## DG 38:1

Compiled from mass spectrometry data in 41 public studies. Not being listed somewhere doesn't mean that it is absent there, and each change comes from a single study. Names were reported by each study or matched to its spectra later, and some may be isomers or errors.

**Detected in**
- blood plasma (Homo sapiens); 6 studies
- liver (Mus musculus); 6 studies
- blood serum (Homo sapiens); 3 studies
- sciatic nerve (Mus musculus); 3 studies
- blood plasma (Mus musculus); 3 studies
- Huh-7 Lok cells (Homo sapiens); 2 studies
- kidney (Mus musculus); 2 studies
- skeletal muscle (Mus musculus); 2 studies
- cerebral cortex (Mus musculus); 2 studies
- eggs (Aedes albopictus); 1 study
- Huh7 cells (Homo sapiens); 1 study
- subcutaneous adipose tissue (Homo sapiens); 1 study
- skeletal muscle (Homo sapiens); 1 study
- muscle (Homo sapiens); 1 study
- liver (Homo sapiens); 1 study
- prostate (Homo sapiens); 1 study
- 22Rv1 cells (Homo sapiens); 1 study
- BE(2) cells (Homo sapiens); 1 study
- CHLA-122 cells (Homo sapiens); 1 study
- CHLA-15 cells (Homo sapiens); 1 study
- HEK293T cells (Homo sapiens); 1 study
- frontal cortex (Homo sapiens); 1 study
- temporal cortex (Brodmann area 38) (Homo sapiens); 1 study
- retina (Mus musculus); 1 study
- dorsal root ganglion (Mus musculus); 1 study
- epididymal adipose tissue (Mus musculus); 1 study
- cecum (Mus musculus); 1 study
- cecum (Mus musculus with Bacteroides thetaiotaomicron); 1 study
- heart (Mus musculus); 1 study
- inguinal adipose tissue (Mus musculus); 1 study
- perigonadal adipose tissue (Mus musculus); 1 study
- feces (Mus musculus); 1 study
- cerebrum (Mus musculus); 1 study
- blood plasma (Rattus norvegicus); 1 study
- supraspinatus muscle (Rattus norvegicus); 1 study
- distal colon (Rattus norvegicus); 1 study
- liver (Rattus norvegicus); 1 study
- feces (microbial community with Homo sapiens); 1 study

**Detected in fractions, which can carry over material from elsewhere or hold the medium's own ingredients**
- corpus luteum, lipid droplets (Bos taurus); 1 study
- frontal cortex, extracellular vesicles (Homo sapiens); 1 study

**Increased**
- diet reversal to 10% fat vs continued high-fat diet, at 24 weeks — dorsal root ganglia of male C57BL/6 mice — 1.5× (n=10)
- high-fat diet for offspring vs control diet, mothers on control diet — liver of adult male C57BL/6 mice — 2.1× (n=5)
- high-fat diet for mother and offspring vs control diet for both — liver of adult male C57BL/6 mice — 2.4× (n=4)
- high-fat diet for mother and offspring vs control diet for both, in macrophage Hif1a knockout — liver of adult male C57BL/6 mice — 4.7× (n=5)

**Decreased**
- 1 month vs baseline on the Ornish diet — plasma of obese postmenopausal breast cancer survivors on the Ornish diet weight-loss program — 2× (n=10)
- 6 months vs baseline on the Ornish diet — plasma of obese postmenopausal breast cancer survivors on the Ornish diet weight-loss program — 1.7× (n=10)
- high-fat diet vs control diet, at 16 weeks — blood plasma of male C57BL/6 mice — 2.3× (n=10)
- myriocin vs no myriocin, both on trans-unsaturated high-fat diet — blood plasma of Ldlr-/- mice fed a high-fat diet enriched in trans unsaturated fatty acids — 4.1× (n=10)
- high-fat diet vs control diet, at 16 weeks — dorsal root ganglia of male C57BL/6 mice — 1.6× (n=10)
- high-fat diet vs control diet, at 24 weeks — dorsal root ganglia of male C57BL/6 mice — 1.7× (n=10)
- aged (112 weeks) vs young (8 weeks) — liver of male C57BL/6J mice — 3.5× (n=5)